# Escherichia coli K-12 DH5α total proteome: exponential versus lag phase in M9LB

E. coli DH5α was grown in M9 salts with 10% LB and harvested at an optical density of 0.1 (lag phase) or 0.4 (exponential phase). Cultures were UV cross-linked at 254 nm before harvest, and total protein from the lysate was quantified with TMT tags. Cells at the earliest point were recently diluted from an overnight culture and may still carry proteins made there.

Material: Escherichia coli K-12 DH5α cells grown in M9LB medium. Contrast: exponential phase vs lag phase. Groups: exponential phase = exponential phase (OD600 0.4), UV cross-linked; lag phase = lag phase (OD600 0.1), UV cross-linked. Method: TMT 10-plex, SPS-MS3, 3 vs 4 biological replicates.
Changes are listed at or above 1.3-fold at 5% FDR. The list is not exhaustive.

Of 1738 proteins tested, 192 were higher and 179 lower in “exponential phase” than in “lag phase”.

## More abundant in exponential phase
symbol,protein,factor,consistent_replicates
yciG,Uncharacterized protein YciG,3.5×,3/3
lldD,L-lactate dehydrogenase,3.2×,3/3
yedF,Putative sulfur carrier protein YedF,3.1×,3/3
yjdJ,Uncharacterized protein YjdJ,2.8×,3/3
patA,Putrescine aminotransferase,2.6×,3/3
sra,Stationary-phase-induced ribosome-associated protein,2.5×,3/3
aceB,Malate synthase A,2.5×,3/3
msrB,Peptide methionine sulfoxide reductase MsrB,2.3×,3/3
rmf,Ribosome modulation factor,2.2×,3/3
sodB,Superoxide dismutase [Fe],2.2×,3/3
bfr,Bacterioferritin,2.1×,3/3
osmY,Osmotically-inducible protein Y,2.1×,3/3
katE,Catalase HPII,2.1×,3/3
cfa,Cyclopropane-fatty-acyl-phospholipid synthase,2×,3/3
acnB,Aconitate hydratase B,2×,3/3
gcvH,Glycine cleavage system H protein,2×,3/3
sucB,Dihydrolipoyllysine-residue succinyltransferase component of 2-oxoglutarate dehydrogenase complex,1.9×,3/3
fimA,"Type-1 fimbrial protein, A chain",1.9×,3/3
nuoG,NADH-quinone oxidoreductase subunit G,1.9×,3/3
sucA,2-oxoglutarate dehydrogenase E1 component,1.9×,3/3
yheV,Uncharacterized protein YheV,1.9×,3/3
ylaC,Inner membrane protein YlaC,1.8×,3/3
nfo,Endonuclease 4,1.8×,3/3
aceA,Isocitrate lyase,1.8×,3/3
gcvP,Glycine dehydrogenase (decarboxylating),1.8×,3/3
yieP,Uncharacterized HTH-type transcriptional regulator YieP,1.8×,3/3
yjjU,Uncharacterized protein YjjU,1.8×,3/3
gadX,HTH-type transcriptional regulator GadX,1.8×,3/3
nuoC,NADH-quinone oxidoreductase subunit C/D,1.8×,3/3
carB,Carbamoyl phosphate synthase large chain,1.7×,3/3
ridA,2-iminobutanoate/2-iminopropanoate deaminase,1.7×,3/3
grcA,Autonomous glycyl radical cofactor,1.7×,3/3
yqjD,Uncharacterized protein YqjD,1.7×,3/3
nuoE,NADH-quinone oxidoreductase subunit E,1.7×,3/3
dcrB,Inner membrane lipoprotein DcrB,1.7×,3/3
fimC,Chaperone protein FimC,1.7×,3/3
skp,Chaperone protein Skp,1.7×,3/3
dhaL,"PEP-dependent dihydroxyacetone kinase, ADP-binding subunit DhaL",1.7×,3/3
ydbK,Probable pyruvate-flavodoxin oxidoreductase,1.7×,3/3
tatA,Sec-independent protein translocase protein TatA,1.7×,3/3
carA,Carbamoyl phosphate synthase small chain,1.7×,3/3
sdhA,Succinate dehydrogenase flavoprotein subunit,1.7×,3/3
fumC,Fumarate hydratase class II,1.7×,3/3
alsB,D-allose-binding periplasmic protein,1.7×,3/3
glyA,Serine hydroxymethyltransferase,1.6×,3/3
rpoS,RNA polymerase sigma factor RpoS,1.6×,3/3
acnA,Aconitate hydratase A,1.6×,3/3
mdh,Malate dehydrogenase,1.6×,3/3
rpiR,HTH-type transcriptional regulator RpiR,1.6×,3/3
gcvT,Aminomethyltransferase,1.6×,3/3
sdhE,FAD assembly factor SdhE,1.6×,3/3
pliG,Inhibitor of g-type lysozyme,1.6×,3/3
nuoA,NADH-quinone oxidoreductase subunit A,1.6×,3/3
nuoI,NADH-quinone oxidoreductase subunit I,1.6×,3/3
raiA,Ribosome-associated inhibitor A,1.6×,3/3
proXp-y,Multifunctional Ser/Thr-tRNA deacylase ProXp-y,1.6×,3/3
cysS,Cysteine--tRNA ligase,1.5×,3/3
cueR,HTH-type transcriptional regulator CueR,1.5×,3/3
rpe,Ribulose-phosphate 3-epimerase,1.5×,3/3
maoP,Macrodomain Ori protein,1.5×,3/3
amn,AMP nucleosidase,1.5×,3/3
nuoB,NADH-quinone oxidoreductase subunit B,1.5×,3/3
cyoA,Cytochrome bo(3) ubiquinol oxidase subunit 2,1.5×,3/3
trxA,Thioredoxin 1,1.5×,3/3
nuoF,NADH-quinone oxidoreductase subunit F,1.5×,3/3
purD,Phosphoribosylamine--glycine ligase,1.5×,3/3
ppnN,Pyrimidine/purine nucleotide 5'-monophosphate nucleosidase,1.5×,3/3
sbcC,Nuclease SbcCD subunit C,1.5×,3/3
yebY,Uncharacterized protein YebY,1.5×,3/3
proX,Glycine betaine/proline betaine-binding periplasmic protein,1.5×,3/3
tdh,L-threonine 3-dehydrogenase,1.5×,3/3
relB,Antitoxin RelB,1.5×,3/3
fumA,"Fumarate hydratase class I, aerobic",1.5×,3/3
sdhB,Succinate dehydrogenase iron-sulfur subunit,1.5×,3/3
ydjA,Putative NAD(P)H nitroreductase YdjA,1.5×,3/3
rne,Ribonuclease E,1.5×,3/3
zapA,Cell division protein ZapA,1.5×,3/3
yciN,Protein YciN,1.5×,3/3
rluE,Ribosomal large subunit pseudouridine synthase E,1.5×,3/3
pepP,Xaa-Pro aminopeptidase,1.5×,3/3
ppsA,Phosphoenolpyruvate synthase,1.5×,3/3
clpA,ATP-dependent Clp protease ATP-binding subunit ClpA,1.5×,3/3
sucD,Succinate--CoA ligase [ADP-forming] subunit alpha,1.5×,3/3
sseB,Protein SseB,1.5×,3/3
yjdC,HTH-type transcriptional regulator YjdC,1.5×,3/3
yfcE,Phosphodiesterase YfcE,1.5×,3/3
yqjI,Transcriptional regulator YqjI,1.5×,3/3
pyrB,Aspartate carbamoyltransferase catalytic subunit,1.5×,3/3
kbl,2-amino-3-ketobutyrate coenzyme A ligase,1.5×,3/3
treF,Cytoplasmic trehalase,1.5×,3/3
pyrI,Aspartate carbamoyltransferase regulatory chain,1.5×,3/3
ybaB,Nucleoid-associated protein YbaB,1.5×,3/3
yggE,Uncharacterized protein YggE,1.5×,3/3
frmR,Transcriptional repressor FrmR,1.5×,3/3
htrL,Protein HtrL,1.5×,3/3
gltP,Proton/glutamate-aspartate symporter,1.5×,3/3
ivy,Inhibitor of vertebrate lysozyme,1.5×,3/3
pyrC,Dihydroorotase,1.4×,3/3
yaaA,DNA-binding and peroxide stress resistance protein YaaA,1.4×,3/3
purA,Adenylosuccinate synthetase,1.4×,3/3
purT,Formate-dependent phosphoribosylglycinamide formyltransferase,1.4×,3/3
purC,Phosphoribosylaminoimidazole-succinocarboxamide synthase,1.4×,3/3
idi,Isopentenyl-diphosphate Delta-isomerase,1.4×,3/3
pckA,Phosphoenolpyruvate carboxykinase (ATP),1.4×,3/3
ribE,"6,7-dimethyl-8-ribityllumazine synthase",1.4×,3/3
narL,Nitrate/nitrite response regulator protein NarL,1.4×,3/3
yaiA,Uncharacterized protein YaiA,1.4×,3/3
grxD,Glutaredoxin 4,1.4×,3/3
glnQ,Glutamine transport ATP-binding protein GlnQ,1.4×,3/3
kch,Voltage-gated potassium channel Kch,1.4×,3/3
fbp,"Fructose-1,6-bisphosphatase class 1",1.4×,3/3
pspE,Thiosulfate sulfurtransferase PspE,1.4×,3/3
sapF,Putrescine export system ATP-binding protein SapF,1.4×,3/3
rpoD,RNA polymerase sigma factor RpoD,1.4×,3/3
ybaY,Uncharacterized lipoprotein YbaY,1.4×,3/3
pflA,Pyruvate formate-lyase 1-activating enzyme,1.4×,3/3
dkgA,Methylglyoxal reductase DkgA,1.4×,3/3
pyrH,Uridylate kinase,1.4×,3/3
yfdH,Prophage bactoprenol glucosyl transferase homolog,1.4×,3/3
yccU,Uncharacterized protein YccU,1.4×,3/3
guaA,GMP synthase [glutamine-hydrolyzing],1.4×,3/3
fpr,Flavodoxin/ferredoxin--NADP reductase,1.4×,3/3
yghA,Uncharacterized oxidoreductase YghA,1.4×,3/3
glnH,Glutamine-binding periplasmic protein,1.4×,3/3
yqjC,Protein YqjC,1.4×,3/3
ispF,"2-C-methyl-D-erythritol 2,4-cyclodiphosphate synthase",1.4×,3/3
sucC,Succinate--CoA ligase [ADP-forming] subunit beta,1.4×,3/3
dsbA,Thiol:disulfide interchange protein DsbA,1.4×,3/3
selB,Selenocysteine-specific elongation factor,1.4×,3/3
proP,Proline/betaine transporter,1.4×,3/3
lipB,Octanoyltransferase,1.4×,3/3
arcA,Aerobic respiration control protein ArcA,1.4×,3/3
hpf,Ribosome hibernation promoting factor,1.4×,3/3
erpA,Iron-sulfur cluster insertion protein ErpA,1.4×,3/3
pyrE,Orotate phosphoribosyltransferase,1.4×,3/3
atpC,ATP synthase epsilon chain,1.4×,3/3
frdA,Fumarate reductase flavoprotein subunit,1.4×,3/3
tusA,Sulfur carrier protein TusA,1.4×,3/3
tktA,Transketolase 1,1.4×,3/3
rnk,Regulator of nucleoside diphosphate kinase,1.4×,3/3
purB,Adenylosuccinate lyase,1.4×,3/3
proV,Glycine betaine/proline betaine transport system ATP-binding protein ProV,1.4×,3/3
emtA,Endo-type membrane-bound lytic murein transglycosylase A,1.4×,3/3
pepB,Peptidase B,1.4×,3/3
arcB,Aerobic respiration control sensor protein ArcB,1.4×,3/3
avtA,Valine--pyruvate aminotransferase,1.4×,3/3
tktB,Transketolase 2,1.4×,3/3
hinT,Purine nucleoside phosphoramidase,1.4×,3/3
katG,Catalase-peroxidase,1.4×,3/3
puuC,NADP/NAD-dependent aldehyde dehydrogenase PuuC,1.4×,3/3
mrp,Iron-sulfur cluster carrier protein,1.4×,3/3
fbaA,Fructose-bisphosphate aldolase class 2,1.4×,3/3
eda,KHG/KDPG aldolase,1.4×,3/3
flu,Antigen 43,1.4×,3/3
sodA,Superoxide dismutase [Mn],1.4×,3/3
metJ,Met repressor,1.4×,3/3
nudK,GDP-mannose pyrophosphatase,1.3×,3/3
yheO,Uncharacterized protein YheO,1.3×,3/3
icd,Isocitrate dehydrogenase [NADP],1.3×,3/3
ydhQ,Protein YdhQ,1.3×,3/3
yeeN,Probable transcriptional regulatory protein YeeN,1.3×,3/3
nemA,N-ethylmaleimide reductase,1.3×,3/3
yciH,Uncharacterized protein YciH,1.3×,3/3
mukB,Chromosome partition protein MukB,1.3×,3/3
cpxR,Transcriptional regulatory protein CpxR,1.3×,3/3
rraB,Regulator of ribonuclease activity B,1.3×,3/3
znuA,High-affinity zinc uptake system protein ZnuA,1.3×,3/3
oppD,Oligopeptide transport ATP-binding protein OppD,1.3×,3/3
sthA,Soluble pyridine nucleotide transhydrogenase,1.3×,3/3
maeB,NADP-dependent malic enzyme,1.3×,3/3
prlF,Antitoxin PrlF,1.3×,3/3
ybaK,Cys-tRNA(Pro)/Cys-tRNA(Cys) deacylase YbaK,1.3×,3/3
purF,Amidophosphoribosyltransferase,1.3×,3/3
ybhG,UPF0194 membrane protein YbhG,1.3×,3/3
guaB,Inosine-5'-monophosphate dehydrogenase,1.3×,3/3
glnG,DNA-binding transcriptional regulator NtrC,1.3×,3/3
gstB,Glutathione S-transferase GstB,1.3×,3/3
rpiA,Ribose-5-phosphate isomerase A,1.3×,3/3
talB,Transaldolase B,1.3×,3/3
eco,Ecotin,1.3×,3/3
frr,Ribosome-recycling factor,1.3×,3/3
elbB,Glyoxalase ElbB,1.3×,3/3
can,Carbonic anhydrase 2,1.3×,3/3
dsrB,Protein DsrB,1.3×,3/3
ilvY,HTH-type transcriptional regulator IlvY,1.3×,3/3
fdx,2Fe-2S ferredoxin,1.3×,3/3
fimD,Outer membrane usher protein FimD,1.3×,3/3
prs,Ribose-phosphate pyrophosphokinase,1.3×,3/3
gltI,Glutamate/aspartate import solute-binding protein,1.3×,3/3
purM,Phosphoribosylformylglycinamidine cyclo-ligase,1.3×,3/3
gnsB,Protein GnsB,1.3×,3/3
lpoB,Penicillin-binding protein activator LpoB,1.3×,3/3

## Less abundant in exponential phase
gene,protein,factor,consistent_replicates
bioB,Biotin synthase,3.5×,3/3
mqo,Malate:quinone oxidoreductase,3×,3/3
cspB,Cold shock-like protein CspB,3×,3/3
cspA,Cold shock protein CspA,3×,3/3
cirA,Colicin I receptor,2.7×,3/3
trhO,tRNA uridine(34) hydroxylase,2.6×,3/3
metE,5-methyltetrahydropteroyltriglutamate--homocysteine methyltransferase,2.6×,3/3
entB,Enterobactin synthase component B,2.6×,3/3
cysC,Adenylyl-sulfate kinase,2.6×,3/3
trpE,Anthranilate synthase component 1,2.5×,3/3
cysN,Sulfate adenylyltransferase subunit 1,2.5×,3/3
entA,"2,3-dihydro-2,3-dihydroxybenzoate dehydrogenase",2.4×,3/3
leuD,3-isopropylmalate dehydratase small subunit,2.4×,3/3
trpGD,Bifunctional protein TrpGD,2.3×,3/3
fhuE,Hydroxamate siderophore receptor FhuE,2.3×,3/3
fepA,Ferrienterobactin receptor,2.3×,3/3
leuC,3-isopropylmalate dehydratase large subunit,2.3×,3/3
fiu,Catecholate siderophore receptor Fiu,2.2×,3/3
thrB,Homoserine kinase,2.2×,3/3
cysD,Sulfate adenylyltransferase subunit 2,2.2×,3/3
yncE,Uncharacterized protein YncE,2.2×,3/3
ilvC,Ketol-acid reductoisomerase (NADP(+)),2.2×,3/3
leuA,2-isopropylmalate synthase,2.1×,3/3
cysA,Sulfate/thiosulfate import ATP-binding protein CysA,2.1×,3/3
thrA,Bifunctional aspartokinase/homoserine dehydrogenase 1,2×,3/3
entC,Isochorismate synthase EntC,2×,3/3
nlpA,Lipoprotein 28,2×,3/3
metF,"5,10-methylenetetrahydrofolate reductase",1.9×,3/3
metB,Cystathionine gamma-synthase,1.9×,3/3
argB,Acetylglutamate kinase,1.9×,3/3
argC,N-acetyl-gamma-glutamyl-phosphate reductase,1.9×,3/3
tyrA,T-protein,1.9×,3/3
yafK,"Putative L,D-transpeptidase YafK",1.9×,3/3
trpC,Tryptophan biosynthesis protein TrpCF,1.9×,3/3
thrC,Threonine synthase,1.9×,3/3
fepB,Ferric enterobactin-binding periplasmic protein FepB,1.9×,3/3
cysH,Phosphoadenosine 5'-phosphosulfate reductase,1.9×,3/3
argA,Amino-acid acetyltransferase,1.9×,3/3
nadA,Quinolinate synthase,1.8×,3/3
purR,HTH-type transcriptional repressor PurR,1.8×,3/3
lrhA,Probable HTH-type transcriptional regulator LrhA,1.8×,3/3
sbp,Sulfate-binding protein,1.8×,3/3
ygiQ,UPF0313 protein YgiQ,1.8×,3/3
cbl,HTH-type transcriptional regulator cbl,1.8×,3/3
tauA,Taurine-binding periplasmic protein,1.8×,3/3
sufD,Iron-sulfur cluster assembly protein SufD,1.8×,3/3
dmlA,D-malate dehydrogenase [decarboxylating],1.8×,3/3
mutY,Adenine DNA glycosylase,1.8×,3/3
hisG,ATP phosphoribosyltransferase,1.8×,3/3
lamB,Maltoporin,1.8×,3/3
pstS,Phosphate-binding protein PstS,1.7×,3/3
glpB,Anaerobic glycerol-3-phosphate dehydrogenase subunit B,1.7×,3/3
fes,Iron(III) enterobactin esterase,1.7×,3/3
trpB,Tryptophan synthase beta chain,1.7×,3/3
iscR,HTH-type transcriptional regulator IscR,1.7×,3/3
artJ,ABC transporter arginine-binding protein 1,1.7×,3/3
nrdF,Ribonucleoside-diphosphate reductase 2 subunit beta,1.7×,3/3
entF,Enterobactin synthase component F,1.7×,3/3
ackA,Acetate kinase,1.7×,3/3
glsA1,Glutaminase 1,1.7×,3/3
sufB,Iron-sulfur cluster assembly protein SufB,1.7×,3/3
pqqU,Pyrroloquinoline quinone transporter,1.7×,3/3
fis,DNA-binding protein Fis,1.7×,3/3
sufS,Cysteine desulfurase,1.7×,3/3
bioD1,ATP-dependent dethiobiotin synthetase BioD 1,1.7×,3/3
hisH,Imidazole glycerol phosphate synthase subunit HisH,1.7×,3/3
fruK,1-phosphofructokinase,1.7×,3/3
argI,Ornithine carbamoyltransferase subunit I,1.6×,3/3
hisD,Histidinol dehydrogenase,1.6×,3/3
yniA,Probable ketoamine kinase YniA,1.6×,3/3
mnaT,L-amino acid N-acyltransferase MnaT,1.6×,3/3
ybiX,PKHD-type hydroxylase YbiX,1.6×,3/3
argD,Acetylornithine/succinyldiaminopimelate aminotransferase,1.6×,3/3
ydcS,Bifunctional polyhydroxybutyrate synthase / ABC transporter periplasmic binding protein,1.6×,3/3
hisC,Histidinol-phosphate aminotransferase,1.6×,3/3
cysI,Sulfite reductase [NADPH] hemoprotein beta-component,1.6×,3/3
apbE,FAD:protein FMN transferase,1.6×,3/3
bioA,Adenosylmethionine-8-amino-7-oxononanoate aminotransferase,1.6×,3/3
yciW,Uncharacterized protein YciW,1.6×,3/3
trpA,Tryptophan synthase alpha chain,1.6×,3/3
ybdK,Putative glutamate--cysteine ligase 2,1.6×,3/3
rlmH,Ribosomal RNA large subunit methyltransferase H,1.6×,3/3
cysJ,Sulfite reductase [NADPH] flavoprotein alpha-component,1.6×,3/3
fruB,Multiphosphoryl transfer protein,1.6×,3/3
cysP,Thiosulfate-binding protein,1.6×,3/3
obgE,GTPase ObgE/CgtA,1.6×,3/3
manZ,PTS system mannose-specific EIID component,1.6×,3/3
leuB,3-isopropylmalate dehydrogenase,1.6×,3/3
hisB,Histidine biosynthesis bifunctional protein HisB,1.6×,3/3
glpA,Anaerobic glycerol-3-phosphate dehydrogenase subunit A,1.6×,3/3
metAS,Homoserine O-succinyltransferase,1.6×,3/3
hisF,Imidazole glycerol phosphate synthase subunit HisF,1.5×,3/3
uspF,Universal stress protein F,1.5×,3/3
ybdL,Methionine aminotransferase,1.5×,3/3
argH,Argininosuccinate lyase,1.5×,3/3
hisA,1-(5-phosphoribosyl)-5-[(5-phosphoribosylamino)methylideneamino] imidazole-4-carboxamide isomerase,1.5×,3/3
ybhP,Uncharacterized protein YbhP,1.5×,3/3
pncB,Nicotinate phosphoribosyltransferase,1.5×,3/3
argG,Argininosuccinate synthase,1.5×,3/3
pstB,Phosphate import ATP-binding protein PstB,1.5×,3/3
livJ,Leu/Ile/Val-binding protein,1.5×,3/3
bioD2,ATP-dependent dethiobiotin synthetase BioD 2,1.5×,3/3
agp,Glucose-1-phosphatase,1.5×,3/3
uxaC,Uronate isomerase,1.5×,3/3
asnB,Asparagine synthetase B [glutamine-hydrolyzing],1.5×,3/3
ybjX,Uncharacterized protein YbjX,1.5×,3/3
dppA,Dipeptide-binding protein,1.5×,3/3
hisI,Histidine biosynthesis bifunctional protein HisIE,1.5×,3/3
erfK,"Probable L,D-transpeptidase ErfK/SrfK",1.5×,3/3
rhlE,ATP-dependent RNA helicase RhlE,1.5×,3/3
rsxC,Ion-translocating oxidoreductase complex subunit C,1.5×,3/3
proB,Glutamate 5-kinase,1.4×,3/3
bcsZ,Endoglucanase,1.4×,3/3
pbpG,D-alanyl-D-alanine endopeptidase,1.4×,3/3
aroH,"Phospho-2-dehydro-3-deoxyheptonate aldolase, Trp-sensitive",1.4×,3/3
speC,Constitutive ornithine decarboxylase,1.4×,3/3
ndh,Type II NADH:quinone oxidoreductase,1.4×,3/3
hycE,Formate hydrogenlyase subunit 5,1.4×,3/3
ydcK,Uncharacterized acetyltransferase YdcK,1.4×,3/3
rlmF,Ribosomal RNA large subunit methyltransferase F,1.4×,3/3
ldhA,D-lactate dehydrogenase,1.4×,3/3
mraZ,Transcriptional regulator MraZ,1.4×,3/3
yhdE,dTTP/UTP pyrophosphatase,1.4×,3/3
ilvB,Acetolactate synthase isozyme 1 large subunit,1.4×,3/3
gpmB,Probable phosphoglycerate mutase GpmB,1.4×,3/3
corC,Magnesium and cobalt efflux protein CorC,1.4×,3/3
hipA,Serine/threonine-protein kinase toxin HipA,1.4×,3/3
tgt,Queuine tRNA-ribosyltransferase,1.4×,3/3
rlmL,Ribosomal RNA large subunit methyltransferase K/L,1.4×,3/3
yeaG,Serine/threonine kinase YeaG,1.4×,3/3
ttcA,tRNA-cytidine(32) 2-sulfurtransferase,1.4×,3/3
livK,Leucine-specific-binding protein,1.4×,3/3
yedP,Mannosyl-3-phosphoglycerate phosphatase,1.4×,3/3
fadL,Long-chain fatty acid transport protein,1.4×,3/3
yfcH,Epimerase family protein YfcH,1.4×,3/3
tcyJ,L-cystine-binding protein TcyJ,1.4×,3/3
evgA,DNA-binding transcriptional activator EvgA,1.4×,3/3
dadX,"Alanine racemase, catabolic",1.4×,3/3
fdoG,Formate dehydrogenase-O major subunit,1.4×,3/3
cmoB,tRNA U34 carboxymethyltransferase,1.4×,3/3
panD,Aspartate 1-decarboxylase,1.4×,3/3
rnhB,Ribonuclease HII,1.4×,3/3
msrC,Free methionine-R-sulfoxide reductase,1.4×,3/3
rnd,Ribonuclease D,1.4×,3/3
cysM,Cysteine synthase B,1.3×,3/3
ynhG,"Probable L,D-transpeptidase YnhG",1.3×,3/3
mukE,Chromosome partition protein MukE,1.3×,3/3
mngR,Mannosyl-D-glycerate transport/metabolism system repressor MngR,1.3×,3/3
prmC,Release factor glutamine methyltransferase,1.3×,3/3
ycaO,Ribosomal protein S12 methylthiotransferase accessory factor YcaO,1.3×,3/3
yhfG,Uncharacterized protein YhfG,1.3×,3/3
msrP,Protein-methionine-sulfoxide reductase catalytic subunit MsrP,1.3×,3/3
cysK,Cysteine synthase A,1.3×,3/3
gatA,PTS system galactitol-specific EIIA component,1.3×,3/3
dapF,Diaminopimelate epimerase,1.3×,3/3
rsmH,Ribosomal RNA small subunit methyltransferase H,1.3×,3/3
nrdE,Ribonucleoside-diphosphate reductase 2 subunit alpha,1.3×,3/3
rluC,Ribosomal large subunit pseudouridine synthase C,1.3×,3/3
ydeI,Uncharacterized protein YdeI,1.3×,3/3
nsrR,HTH-type transcriptional repressor NsrR,1.3×,3/3
iaaA,Isoaspartyl peptidase,1.3×,3/3
ilvA,L-threonine dehydratase biosynthetic IlvA,1.3×,3/3
yajO,1-deoxyxylulose-5-phosphate synthase YajO,1.3×,3/3
fruA,PTS system fructose-specific EIIB'BC component,1.3×,3/3
ilvH,Acetolactate synthase isozyme 3 small subunit,1.3×,3/3
gpmI,"2,3-bisphosphoglycerate-independent phosphoglycerate mutase",1.3×,3/3
add,Adenosine deaminase,1.3×,3/3
fepC,Ferric enterobactin transport ATP-binding protein FepC,1.3×,3/3
yegP,UPF0339 protein YegP,1.3×,3/3
fic,Probable protein adenylyltransferase Fic,1.3×,3/3
aldA,Lactaldehyde dehydrogenase,1.3×,3/3
nlpI,Lipoprotein NlpI,1.3×,3/3
dapE,Succinyl-diaminopimelate desuccinylase,1.3×,3/3
yejG,Uncharacterized protein YejG,1.3×,3/3
mltB,Membrane-bound lytic murein transglycosylase B,1.3×,3/3
ydgJ,Uncharacterized oxidoreductase YdgJ,1.3×,3/3
tcyN,L-cystine transport system ATP-binding protein TcyN,1.3×,3/3
rnb,Exoribonuclease 2,1.3×,3/3
ilvI,Acetolactate synthase isozyme 3 large subunit,1.3×,3/3

Proteins higher in exponential phase include the glyoxylate shunt enzymes AceA and AceB, 2-oxoglutarate dehydrogenase components SucA and SucB, and stress-associated proteins KatE, OsmY, Rmf and Sra. Lower in exponential phase are many amino acid biosynthesis enzymes (leucine, tryptophan, histidine, methionine, cysteine and threonine pathways), enterobactin synthesis and siderophore receptors (EntA, EntB, EntC, FepA, Fiu, FhuE, CirA), and the cold shock proteins CspA and CspB.